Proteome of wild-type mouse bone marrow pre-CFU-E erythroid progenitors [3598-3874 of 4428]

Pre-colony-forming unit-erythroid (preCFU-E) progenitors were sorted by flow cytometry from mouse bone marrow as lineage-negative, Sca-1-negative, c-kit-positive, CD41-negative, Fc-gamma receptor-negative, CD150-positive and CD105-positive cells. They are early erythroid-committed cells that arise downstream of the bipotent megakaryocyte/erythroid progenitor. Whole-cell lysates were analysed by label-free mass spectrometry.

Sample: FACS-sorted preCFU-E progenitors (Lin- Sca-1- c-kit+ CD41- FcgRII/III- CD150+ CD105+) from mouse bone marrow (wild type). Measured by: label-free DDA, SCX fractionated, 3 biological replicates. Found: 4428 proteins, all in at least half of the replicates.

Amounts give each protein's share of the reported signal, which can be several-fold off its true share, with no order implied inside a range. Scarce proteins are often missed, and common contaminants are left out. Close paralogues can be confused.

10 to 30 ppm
gene_name	description
Abcb10	ATP-binding cassette sub-family B member 10, mitochondrial
Bub1b	Mitotic checkpoint serine/threonine-protein kinase BUB1 beta
Chek2	Serine/threonine-protein kinase Chk2
Clspn	Claspin
Ddx19b	RNA helicase
Deptor	DEP domain-containing mTOR-interacting protein
Ehhadh	Peroxisomal bifunctional enzyme
Endod1	Endonuclease domain-containing 1 protein
Fbxo7	F-box only protein 7
Gabpb1	GA-binding protein subunit beta-1
Glrx2	Glutaredoxin-2, mitochondrial
Ino80c	INO80 complex subunit C
Med23	Mediator of RNA polymerase II transcription subunit 23
Mrpl48	Large ribosomal subunit protein mL48
Myo9b	Unconventional myosin-IXb
Nkap	NF-kappa-B-activating protein
Nsdhl	Sterol-4-alpha-carboxylate 3-dehydrogenase, decarboxylating
Pgrmc2	Membrane-associated progesterone receptor component 2
Ptpra	Receptor-type tyrosine-protein phosphatase alpha
Rsl24d1	Probable ribosome biogenesis protein RLP24
Scamp1	Secretory carrier-associated membrane protein 1
Tatdn1	Deoxyribonuclease TATDN1
Txnrd3	Thioredoxin reductase 3
Wdr74	WD repeat-containing protein 74
Znf330	Zinc finger protein 330

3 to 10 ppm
gene	protein
Abcb8	Mitochondrial potassium channel ATP-binding subunit
Abi3	ABI gene family member 3
Acad8	Isobutyryl-CoA dehydrogenase, mitochondrial
Acadsb	Short/branched chain specific acyl-CoA dehydrogenase, mitochondrial
Acot8	Acyl-coenzyme A thioesterase 8
Adpgk	ADP-dependent glucokinase
Akap8l	A-kinase anchor protein 8-like
Alg5	Dolichyl-phosphate beta-glucosyltransferase
Alkbh8	tRNA (carboxymethyluridine(34)-5-O)-methyltransferase ALKBH8
Anapc4	Anaphase-promoting complex subunit 4
Anapc5	Anaphase-promoting complex subunit 5
Angel2	Protein angel homolog 2
Ankrd10	Ankyrin repeat domain-containing protein 10
Ap1g2	AP-1 complex subunit gamma-like 2
Arb2a	Cotranscriptional regulator ARB2A
Arhgef18	Rho guanine nucleotide exchange factor 18
Arih2	E3 ubiquitin-protein ligase ARIH2
Arl6ip5	PRA1 family protein 3
Atf7	Cyclic AMP-dependent transcription factor ATF-7
Atpaf2	ATP synthase mitochondrial F1 complex assembly factor 2
Atr	Serine/threonine-protein kinase ATR
Aup1	Lipid droplet-regulating VLDL assembly factor AUP1
Bdh1	D-beta-hydroxybutyrate dehydrogenase, mitochondrial
Cand2	Cullin-associated NEDD8-dissociated protein 2
Capn2	Calpain-2 catalytic subunit
Casp1	Caspase-1
Ccdc134	Coiled-coil domain-containing protein 134
Ccnb1	G2/mitotic-specific cyclin-B1
Ccnk	Cyclin-K
Cd48	CD48 antigen
Cd84	SLAM family member 5
Cdan1	Codanin-1
Cdca5	Sororin
Cenpc	Centromere protein C
Cenpq	Centromere protein Q
Cert1	Ceramide transfer protein
Cfap20	Cilia- and flagella-associated protein 20
Cfap298	Cilia- and flagella-associated protein 298
Chmp2b	Charged multivesicular body protein 2b
Ciao3	Cytosolic iron-sulfur assembly component 3
Clcc1	Chloride channel CLIC-like protein 1
Cmip	C-Maf-inducing protein
Cnot4	CCR4-NOT transcription complex subunit 4
Cnot8	CCR4-NOT transcription complex subunit 8
Coa7	Cytochrome c oxidase assembly factor 7
Cog2	Conserved oligomeric Golgi complex subunit 2
Cog7	Conserved oligomeric Golgi complex subunit 7
Commd1	COMM domain-containing protein 1
Commd10	COMM domain-containing protein 10
Commd4	COMM domain-containing protein 4
Coq6	Ubiquinone biosynthesis monooxygenase COQ6, mitochondrial
Cst7	Cystatin-F
Ctc1	CST complex subunit CTC1
Cwf19l2	CWF19-like protein 2
Cyfip1	Cytoplasmic FMR1-interacting protein 1
Derpc	Decreased expression in renal and prostate cancer protein
Dhx33	ATP-dependent RNA helicase DHX33
Dpcd	Protein DPCD
Dph1	2-(3-amino-3-carboxypropyl)histidine synthase subunit 1
DSCC1	Sister chromatid cohesion protein DCC1
Efr3a	Protein EFR3 homolog A
Ehbp1l1	EH domain-binding protein 1-like protein 1
Ell	RNA polymerase II elongation factor ELL
Endog	Endonuclease G, mitochondrial
Enpp4	Bis(5'-adenosyl)-triphosphatase enpp4
Epn1	Epsin-1
Ercc1	DNA excision repair protein ERCC-1
Ercc3	General transcription and DNA repair factor IIH helicase/translocase subunit XPB
Ethe1	Persulfide dioxygenase ETHE1, mitochondrial
Exog	Nuclease EXOG, mitochondrial
Fads1	Acyl-CoA (8-3)-desaturase
Faf2	FAS-associated factor 2
Fam98c	Family with sequence similarity 98, member C
Far1	Fatty acyl-CoA reductase 1
Fdx2	Ferredoxin-2, mitochondrial
Fgd3	FYVE, RhoGEF and PH domain-containing protein 3
Gfm2	Ribosome-releasing factor 2, mitochondrial
Gins1	DNA replication complex GINS protein PSF1
Gins3	DNA replication complex GINS protein PSF3
Gle1	mRNA export factor GLE1
Gnaq	Guanine nucleotide-binding protein G(q) subunit alpha
Gpn1	GPN-loop GTPase 1
Haus1	HAUS augmin-like complex subunit 1
Hdac3	Histone deacetylase 3
Hook3	Protein Hook homolog 3
Hus1	Checkpoint protein HUS1
Iap	IgE-binding protein
Ifih1	Interferon-induced helicase C domain-containing protein 1
Igf2	Insulin-like growth factor 2
Imp4	U3 small nucleolar ribonucleoprotein protein IMP4
Inf2	Inverted formin-2
Ing1	Inhibitor of growth protein 1
Ints2	Integrator complex subunit 2
Itch	E3 ubiquitin-protein ligase Itchy
Kctd12	BTB/POZ domain-containing protein KCTD12
Kif13b	Kinesin-like protein
Kmt5c	Histone-lysine N-methyltransferase KMT5C
Kntc1	Kinetochore-associated protein 1
Kyat1	Kynurenine--oxoglutarate transaminase 1
L2hgdh	L-2-hydroxyglutarate dehydrogenase, mitochondrial
Lage3	EKC/KEOPS complex subunit Lage3
Lin7c	Protein lin-7 homolog C
Lsp1	Lymphocyte-specific protein 1
Mapk8	Mitogen-activated protein kinase 8
Mapkap1	Target of rapamycin complex 2 subunit MAPKAP1
Mapkapk3	MAP kinase-activated protein kinase 3
Mars2	Methionine--tRNA ligase, mitochondrial
Mbp	Myelin basic protein
Mcrs1	Microspherule protein 1
Med10	Mediator of RNA polymerase II transcription subunit 10
Med14	Mediator of RNA polymerase II transcription subunit 14
Med19	Mediator of RNA polymerase II transcription subunit 19
Med20	Mediator of RNA polymerase II transcription subunit 20
Med21	Mediator of RNA polymerase II transcription subunit 21
Med22	Mediator of RNA polymerase II transcription subunit 22
Med31	Mediator of RNA polymerase II transcription subunit 31
Men1	Menin
Mga	MAX gene-associated protein
Mov10	Putative helicase MOV-10
Mpc2	Mitochondrial pyruvate carrier 2
Mpp7	MAGUK p55 subfamily member 7
Mrm1	rRNA methyltransferase 1, mitochondrial
Mrpl33	Large ribosomal subunit protein bL33m
Mrpl52	Large ribosomal subunit protein mL52
Mrps11	Small ribosomal subunit protein uS11m
Msl1	Male-specific lethal 1 homolog
Ndufaf1	Complex I intermediate-associated protein 30, mitochondrial
Nfyb	Nuclear transcription factor Y subunit beta
Notch2	Neurogenic locus notch homolog protein 2
Nr2c2ap	Nuclear receptor 2C2-associated protein
Nrf1	Nrf1 protein
Nsrp1	Nuclear speckle splicing regulatory protein 1
Nup42	Nucleoporin NUP42
Ogfod1	Prolyl 3-hydroxylase OGFOD1
Orc5	Origin recognition complex subunit 5
Osbpl11	Oxysterol-binding protein-related protein 11
Pank1	Pantothenate kinase 1
Pank4	4'-phosphopantetheine phosphatase
Patz1	POZ (BTB) and AT hook-containing zinc finger 1
Pctp	Phosphatidylcholine transfer protein
Pdcl	Phosducin-like protein
Pdpr	Pyruvate dehydrogenase phosphatase regulatory subunit, mitochondrial
Phf23	PHD finger protein 23
Pole2	DNA polymerase epsilon subunit 2
Polr1f	DNA-directed RNA polymerase I subunit RPA43
Polr3c	DNA-directed RNA polymerase III subunit RPC3
Polr3d	DNA-directed RNA polymerase III subunit RPC4
Polr3h	DNA-directed RNA polymerase III subunit RPC8
Ppp1r2	Protein phosphatase inhibitor 2
Ppt2	Lysosomal thioesterase PPT2
Prkch	Protein kinase C eta type
Ptpre	Receptor-type tyrosine-protein phosphatase epsilon
Pvalb	Parvalbumin alpha
Q80X32	UPF0461 protein C5orf24 homolog
Q8BGC1	UPF0489 protein C5orf22 homolog
Q922M7	Ashwin
Rab35	Ras-related protein Rab-35
Rab43	Ras-related protein Rab-43
Rab4a	Ras-related protein Rab-4A
Rab9a	Ras-related protein Rab-9A
Rabgap1	Rab GTPase-activating protein 1
Rala	Ras-related protein Ral-A
Rbbp9	Serine hydrolase RBBP9
Rbm12b1	RNA-binding protein 12B-A
Rbm33	RNA-binding protein 33
Rbm38/Rbm24	RNA-binding protein 38
Rchy1	RING finger and CHY zinc finger domain-containing protein 1
Rdh11	Retinol dehydrogenase 11
Reep5	Receptor expression-enhancing protein
Reps2	RalBP1-associated Eps domain-containing protein 2
Riok1	Serine/threonine-protein kinase RIO1
Rnasel	2-5A-dependent ribonuclease
Rptor	Regulatory-associated protein of mTOR
Rufy1	RUN and FYVE domain-containing protein 1
Runx3	Runt-related transcription factor 3
Rybp	RING1 and YY1-binding protein
Samd1	Sterile alpha motif domain-containing protein 1
Sec61b	Protein transport protein Sec61 subunit beta
Secisbp2	Selenocysteine insertion sequence-binding protein 2
Selenoh	Selenoprotein H
Serpinb6	Serpin B6
Serpinb6b	NK13
Sgf29	SAGA-associated factor 29
Siae	Sialate O-acetylesterase
Sirt7	NAD-dependent protein deacetylase sirtuin-7
Smad4	Mothers against decapentaplegic homolog 4
Sos1	Son of sevenless homolog 1
Sphk1	Sphingosine kinase 1
Sqor	Sulfide:quinone oxidoreductase, mitochondrial
Stat2	Signal transducer and activator of transcription 2
Steep1	STING ER exit protein
Stn1	CST complex subunit STN1
Stx5	Syntaxin-5
Stx8	Syntaxin-8
Supt3	SPT3, SAGA and STAGA complex component
Syap1	Synapse-associated protein 1
Taco1	Translational activator of cytochrome c oxidase 1
Tada1	Transcriptional adapter 1
Tada3	Transcriptional adapter 3
Taf5l	TAF5-like RNA polymerase II p300/CBP-associated factor-associated factor 65 kDa subunit 5L
Taf8	Transcription initiation factor TFIID subunit 8
Tango2	Transport and Golgi organization 2 homolog
Tbc1d17	TBC1 domain family member 17
Tbc1d9b	TBC1 domain family member 9B
Tbcel	Tubulin-specific chaperone cofactor E-like protein
Tcf20	Transcription factor 20
Tent4b	Terminal nucleotidyltransferase 4B
Tfcp2	Alpha-globin transcription factor CP2
Timm22	Mitochondrial import inner membrane translocase subunit Tim22
Timm29	Mitochondrial import inner membrane translocase subunit Tim29
Tmco1	Calcium load-activated calcium channel
Tmed5	Transmembrane emp24 domain-containing protein 5
Tmem87a	Transmembrane protein 87A
Tnik	Traf2 and NCK-interacting protein kinase
Tpm2	Tropomyosin beta chain
Traf3ip3	TRAF3-interacting JNK-activating modulator
Trafd1	TRAF-type zinc finger domain-containing protein 1
Trappc2l	Trafficking protein particle complex subunit 2-like protein
Trappc3	Trafficking protein particle complex subunit 3
Trim16	Tripartite motif-containing protein 16
Trim21	E3 ubiquitin-protein ligase TRIM21
Trim65	E3 ubiquitin-protein ligase TRIM65
Trir	Telomerase RNA component interacting RNase
Trmt1	tRNA (guanine(26)-N(2))-dimethyltransferase
Trmt11	tRNA (guanine(10)-N(2))-methyltransferase TRMT11
Tsen54	tRNA-splicing endonuclease subunit Sen54
Tsr2	Pre-rRNA-processing protein TSR2 homolog
Tssc4	U5 small nuclear ribonucleoprotein TSSC4
Ttk	Dual specificity protein kinase TTK
Ttn	Titin
Ube3c	Ubiquitin-protein ligase E3C
Ubn2	Ubinuclein-2
Uck1	Uridine-cytidine kinase 1
Ugp2	UTP--glucose-1-phosphate uridylyltransferase
Utp23	rRNA-processing protein UTP23 homolog
Vars2	Valine--tRNA ligase, mitochondrial
Vps13a	Intermembrane lipid transfer protein VPS13A
Vps25	Vacuolar protein-sorting-associated protein 25
Vps26c	Vacuolar protein sorting-associated protein 26C
Vps36	Vacuolar protein-sorting-associated protein 36
Vps4a	Vacuolar protein sorting-associated protein 4A
Vps51	Vacuolar protein sorting-associated protein 51 homolog
Zbtb1	Zinc finger and BTB domain-containing protein 1
Zbtb33	Transcriptional regulator Kaiso
Zfand5	AN1-type zinc finger protein 5
Zfp36l2	mRNA decay activator protein ZFP36L2
Zfp512b	Zinc finger protein 512B
Zfp62	Zinc finger protein 62
Zfyve19	Abscission/NoCut checkpoint regulator
Znf24	Zinc finger protein 24
Znf281	Zinc finger protein 281
Znf771	Zinc finger protein 771